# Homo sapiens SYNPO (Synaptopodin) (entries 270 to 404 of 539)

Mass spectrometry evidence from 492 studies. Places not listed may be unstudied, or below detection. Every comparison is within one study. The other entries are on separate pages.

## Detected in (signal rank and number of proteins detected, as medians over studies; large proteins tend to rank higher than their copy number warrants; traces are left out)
medulloblastoma: no. 4300 of 7700 (2 studies, 4000 to 4600)
SaOS-2 cells: no. 4100 of 7000 (1 study)
Hs 578T cells: no. 3700 of 5600 (2 studies, 3600 to 3800)
cancer cell lines: no. 4000 of 6600 (1 study)
NCI-H2030 cells: no. 3500 of 5000 (1 study)
Merkel cell carcinoma xenograft tumor (Homo sapiens with Mus musculus): no. 5100 of 11000 (1 study)
LX-2 cells: no. 4300 of 7300 (2 studies, 3800 to 4700)
synovial membrane: no. 4200 of 7000 (1 study)
choroid plexus organoids: no. 4000 of 6300 (1 study)
medulloblastoma tumor: no. 4700 of 8300 (1 study)
Huh7 cells (Homo sapiens with MERS coronavirus): no. 4300 of 6900 (1 study)
cerebral organoids: no. 4600 of 7700 (2 studies, 4500 to 4600)
retinal pigment epithelium: no. 4500 of 7100 (1 study)
SK-N-BE(2) cells: no. 4100 of 6000 (1 study)
colon organoids: no. 4700 of 7500 (1 study)
Mast97 cells: no. 5100 of 8700 (1 study)
MD55A3 cells: no. 4800 of 7700 (1 study)
HaCaT cells: no. 5300 of 9000 (2 studies, 4800 to 5800)
BLM cells: no. 5100 of 7700 (1 study)
BT-20 cells: no. 5200 of 8100 (1 study)
LS180 cells: no. 6200 of 11000 (1 study)
foreskin fibroblasts: no. 5700 of 9000 (1 study)
BT-549 cells: no. 5200 of 7500 (1 study)
embryoid bodies: no. 6100 of 9000 (1 study)
HCT116 cells: no. 6200 of 9000 (1 study)

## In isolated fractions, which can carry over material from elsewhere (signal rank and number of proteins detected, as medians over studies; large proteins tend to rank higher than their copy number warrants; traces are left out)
caudate nucleus, extracellular vesicles: no. 17 of 840 (1 study)
prefrontal cortex, extracellular vesicles: no. 32 of 820 (1 study)
hippocampus, extracellular vesicles: no. 35 of 870 (1 study)
angular gyrus, sarkosyl-insoluble fraction: no. 180 of 7500 (1 study)
hippocampus, RIPA buffer extract: no. 190 of 4200 (1 study)
U2OS cells, microtubule-enriched residue: no. 290 of 2800 (1 study)
JEG-3 cells, extracellular vesicles: no. 260 of 1600 (1 study)
cerebral cortex, insoluble fraction: no. 240 of 1200 (1 study)
U2OS cells, nucleus: no. 320 of 1600 (1 study)
hippocampus, lysis buffer extract: no. 610 of 4300 (1 study)
aorta, anion exchange late peak: no. 320 of 1200 (1 study)
JEG-3 cells, extracellular vesicles (Homo sapiens with Zika virus): no. 390 of 1600 (1 study)
aorta, anion exchange early peak: no. 340 of 1200 (1 study)
aorta, whole extract: no. 350 of 1200 (1 study)
U2OS cells, chromatin: no. 600 of 3600 (2 studies, 190 to 1000)
cerebral cortex, synaptoneurosomes: no. 780 of 5400 (1 study)
SH-SY5Y cells, mitochondria: no. 740 of 3000 (1 study)
cerebral cortex, microvessels: no. 1200 of 6100 (1 study)
angular gyrus, Sarkosyl-soluble fraction: no. 1000 of 4000 (1 study)
engineered vascular tissue, ECM-enriched extract (guanidine): no. 1500 of 7800 (1 study)
fibroblasts, nucleus: no. 1500 of 6600 (1 study)
fibroblasts, nucleus (Homo sapiens with Murine respirovirus): no. 1600 of 6600 (1 study)
iPSC-derived cardiac fibroblast matrix, decellularized extracellular matrix: no. 1700 of 5700 (1 study)
glioblastoma cells, mitochondria-associated membranes: no. 1900 of 7500 (1 study)

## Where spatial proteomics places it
nucleus (UniProt gives cytoplasm and cytoskeleton): U2OS cells, NCI-H1568 cells
mitochondrion (UniProt gives cytoplasm and cytoskeleton): NCI-H2009 cells

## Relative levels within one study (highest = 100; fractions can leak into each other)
kidney cancer cell lines 100, bone cancer cell lines 73, central nervous system cancer cell lines 61, biliary tract cancer cell lines 51, down to prostate cancer cell lines 6
HCC1187 cells 100, BT-549 cells 80, SK-BR-3 cells 76, HCC1937 cells 59, down to MCF7 cells 26
MDA-MB-157 cells 100, SUM149PT cells 26, HCC1143 cells 26, CAL-51 cells 19, down to MCF7 cells 11
BT-549 cells 100, HCC1937 cells 88, MDA-MB-468 cells 47, MDA-MB-231 cells 47, down to HCC2157 cells 32
hepatic stellate cells 100, liver sinusoidal endothelial cells 47, hepatocytes 38, Kupffer cells 2
embryoid bodies 100, foreskin fibroblasts 97, embryonic stem cells 41
MHH-CALL-3 cells 100, COG-LL-402h cells 93, RCH-ACV cells 91, 697 cells 85, down to MOLT-16 cells 10
iPSC-derived endothelial cells 100, HUVEC 55
SK-N-AS cells 100, CAL-33 cells 72, HEK293T cells 60, Jurkat cells 23
U2OS cells 100, RPE1 cells 41, HEK293T cells 4, HCT116 cells 3
SNU-182 cells 100, HuH-6 cells 9, SNU-387 cells 7, PH5CH hepatocytes 7, down to HepG2 cells 1
LPS141 cells 100, SK-MEL-147 cells 88, NCI-H1975 cells 39, BLM cells 20, down to NCI-H2030 cells 9
SW1990 cells 100, PANC-1 cells 46, HPAC cells 1
GAMG cells 100, U2OS cells 56, A549 cells 7, RKO cells 1, down to HEK293 cells 1
SNU-182 cells 100, PH5CM-LTb1 cells 12, Huh-6 cells 9, PH5CH-LTm cells 8, down to HepG2 cells 1
KURAMOCHI cells 100, SK-OV-3 cells 63, ES-2 cells 41, OVSAHO cells 29, down to JHOC-5 cells 20

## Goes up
human 1BR3-hTERT immortalized fibroblasts | 6 Gy irradiation (48 h) vs untreated, in PBRM1 knockout cells | 1.8x (n=2)
human A375 melanoma cells | gemcitabine (20 nM, 24 h) vs untreated | 1.6x (n=3)
human A549 lung adenocarcinoma cells | bleomycin (60 ug/mL, 72 h) vs DMSO control | 2.6x (n=5)
human A549 lung carcinoma cells | cisplatin vs dimethylformamide vehicle | 2.2x (n=5)
human A549 lung carcinoma cells | 4 Gy ionizing radiation vs unirradiated, both control siRNA | 1.5x (n=3)
cultured human cells | STM METTL3 inhibitor vs DMSO | 1.8x (n=4)
human Daoy medulloblastoma cells | LIN28B siRNA vs non-targeting control siRNA | 1.8x (n=3)
adipocytes differentiated in culture from stromal vascular fraction cells of human subcutaneous adipose tissue | rosiglitazone vs solvent control | 1.5x (n=7)
embryoid bodies differentiated from human H9 embryonic stem cells vs human H9 embryonic stem cells | embryoid body differentiation vs undifferentiated stem cells | 2.1x (n=3)
embryoid bodies differentiated from human HS980 embryonic stem cells vs human HS980 embryonic stem cells | embryoid body differentiation vs undifferentiated stem cells | 2.4x (n=3)
human GSC456 glioblastoma stem cells | YRDC knockdown vs control knockdown, both in high threonine medium | 2.7x (n=4)
human HEK293 wild-type cells | hypoxia (1% O2, 1 week) vs normoxia (21% O2) | 3.4x (n=3)
human Hs578T breast cancer cells | CD44 siRNA knockdown vs control | 1.4x (n=3)
human HT-1080 cells | PSTK knockout vs wild type | 2x (n=5)
human HT-1080 cells | PSTK knockout vs wild type, both treated with BSO | 2.5x (n=5)
human hTERT RPE-1 retinal pigment epithelial cells | ionizing radiation-induced senescence vs proliferating cells | 2.9x (n=4)
NP-40-insoluble fraction of human IMR90 lung fibroblasts | replicative senescent vs proliferative | 1.5x (n=4)
NP-40-soluble fraction of human IMR90 lung fibroblasts | replicative senescent vs proliferative | 1.8x (n=4)
NP-40-soluble fraction of human IMR90 lung fibroblasts | replicative senescent vs proliferative, both ATP-supplemented | 1.7x (n=4)
total lysate of human IMR90 lung fibroblasts | replicative senescent vs proliferative | 1.8x (n=4)
proliferative early-passage human IMR90 lung fibroblasts | Inflachromene (5 days) vs untreated | 3.7x (n=3)
proliferative early-passage human IMR90 lung fibroblasts | DMAG-17 (3 days) vs untreated | 2.4x (n=3)
proliferative early-passage human IMR90 lung fibroblasts | serum starvation (0.01% FBS, 1 day) vs complete medium | 1.7x (n=3)
induced hepatocytes differentiated from human iPSCs in culture vs human induced pluripotent stem cells | induced hepatocytes vs iPSCs, both control | quantified only in iHep control (n=5)
H9 human embryonic stem cells differentiating into induced neurons by NGN2 induction | day 1 vs day 0 of neuronal differentiation | 7.4x (n=2)
H9 human embryonic stem cells differentiating into induced neurons by NGN2 induction | day 2 vs day 0 of neuronal differentiation | 11x (n=2)
H9 human embryonic stem cells differentiating into induced neurons by NGN2 induction | day 4 vs day 0 of neuronal differentiation | 7.4x (n=2)
H9 human embryonic stem cells differentiating into induced neurons by NGN2 induction | day 6 vs day 0 of neuronal differentiation | 4.7x (n=2); this study has 3 more such comparisons
decellularized extracellular matrix deposited by iPSC-derived cardiac fibroblasts | pro-fibrotic conditions (no bFGF, higher seeding density) vs control (bFGF) | 16x (n=3)
human iPSC-derived cardiomyocytes | day 60 vs day 5 of maturation, wild type | quantified only in WT day 60 flat (n=3)
human iPSC-derived cardiomyocytes | day 60 vs day 5 of maturation, cTnC D65A mutant | quantified only in D65A day 60 flat (n=3)
human iPSC-derived endothelial cells vs human induced pluripotent stem cells | iPSC-derived endothelial cells (day 21) vs undifferentiated iPSCs | quantified only in iEC (n=3)
human induced pluripotent stem cells differentiated into keratinocytes in culture | day 17 of differentiation vs day 0 | quantified only in Day 17 (n=5)
human induced pluripotent stem cells differentiated into keratinocytes in culture | passage 0 vs day 17 of differentiation | 2.8x (n=5)
human jejunal enteroids derived from adult stem cells | basal-out suspension culture vs Matrigel culture, both in differentiation medium for 6 days | 3.2x (n=4)
human jejunal enteroids derived from adult stem cells | apical-out suspension culture vs Matrigel culture, both in differentiation medium for 6 days | 16x (n=4)
human JMSU1 bladder cancer cells | erdafitinib-resistant vs parental | quantified only in resistant (n=3)
human K029A melanoma cells | chronic BRAF-inhibitor resistant vs parental, both DMSO-treated | 4.1x (n=3)
immortalized human KM155C25 skeletal muscle satellite cells | differentiation day 1 (24 h) vs proliferating myoblasts (day -1) | 1.7x (n=3)
immortalized human KM155C25 skeletal muscle satellite cells | differentiation day 2 (48 h) vs proliferating myoblasts (day -1) | 2.2x (n=3)
immortalized human KM155C25 skeletal muscle satellite cells | differentiation day 3 (72 h) vs proliferating myoblasts (day -1) | 2.3x (n=3)
immortalized human KM155C25 skeletal muscle satellite cells | differentiation day 4 (96 h) vs proliferating myoblasts (day -1) | 2.1x (n=3)
liver tissue from patients with hepatocellular carcinoma | hepatocellular carcinoma tumor vs adjacent non-tumor tissue | 1.7x (n=124)
human MDA-MB-231 breast cancer cells | palbociclib (7 days) vs DMSO, in serum-containing medium | 2.8x (n=2)
human MDA-MB-231 breast cancer cells | palbociclib (7 days) vs DMSO, serum-free medium for the last 24 h | 2.6x (n=3)
human mesenchymal stem cells during induced adipogenic differentiation | day 2 vs day 0 of adipogenic induction, no inhibitor | 3.2x (n=3)
human MHH-ES-1 Ewing sarcoma cells with doxycycline-inducible EWSR1-FLI1 shRNA | doxycycline-induced EWSR1-FLI1 knockdown vs untreated | 2.5x (n=3)
human PANC-1 pancreatic cancer cells | RMC-7977 (168 h) vs DMSO | 2.1x (n=3)
pancreatic cells differentiated in vitro from human embryonic stem cell line HUES8 | day 59 duct-like organoids vs day 13 pancreatic progenitors | 3.2x (n=3)
human ReNcell neural stem cells differentiated into neurons | day 3 vs day 0 of neuronal induction, 2D culture | 2.8x (n=2)
human ReNcell neural stem cells differentiated into neurons | day 8 vs day 0 of neuronal induction, 2D culture | 4.2x (n=2)
human ReNcell neural stem cells differentiated into neurons | day 18 vs day 0 of neuronal induction, 2D culture | 7.1x (n=2)
human ReNcell neural stem cells differentiated into neurons | day 3 vs day 0 of neuronal induction, 3D culture | 2.7x (n=2); this study has 2 more such comparisons
human RPE1 cells arrested in G1 with palbociclib | palbociclib 6 days vs 2 days | 1.5x (n=3)
human RPE1 cells arrested in G1 with palbociclib | palbociclib alone (enlarged) vs palbociclib plus Torin1 for 6 days | 1.5x (n=3)
human SH-SY5Y neuroblastoma cells | retinoic acid (7 days) vs vehicle | quantified only in RA 7 d (n=3)
human SH-SY5Y neuroblastoma cells | differentiation for 10 days vs undifferentiated, wild type | 2.6x (n=3)
human umbilical vein endothelial cells (HUVEC) cultured under flow or static conditions | laminar shear stress vs static | 1.5x (n=4)
human umbilical vein endothelial cells (HUVEC) cultured under flow or static conditions | laminar vs oscillatory shear stress | 1.5x (n=4)
human WI-38 fibroblast cells | aging vs control | 2.5x

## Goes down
human 22Rv1 prostate cancer cells vs human RWPE-1 benign prostate epithelial cells | 22Rv1 prostate cancer cells vs benign RWPE-1 cells, both in MEM | quantified only in RWPE-1 MEM (n=3)
migrasomes purified from human 786-O renal carcinoma cells | ITM2B knockdown vs control | 1.6x (n=3)
human A375 melanoma cells | gemcitabine plus JNK-IN-8 vs gemcitabine alone | 1.6x (n=3)
primary B cells isolated from human peripheral blood and cultured | EBV infection (2 days) vs uninfected | 1.4x (n=3)
primary B cells isolated from human peripheral blood and cultured | EBV infection (4 days) vs uninfected | 2.6x (n=3)
primary B cells isolated from human peripheral blood and cultured | EBV infection (7 days) vs uninfected | 1.9x (n=3)
CT5-3hTERT cancer-associated fibroblast spheroids | omipalisib vs DMSO | 2.6x (n=3)
patient-derived GNS166 glioma stem cells cultured as adherent neural stem cell cultures | 5 µM FRB44 vs untreated | 1.5x (n=4)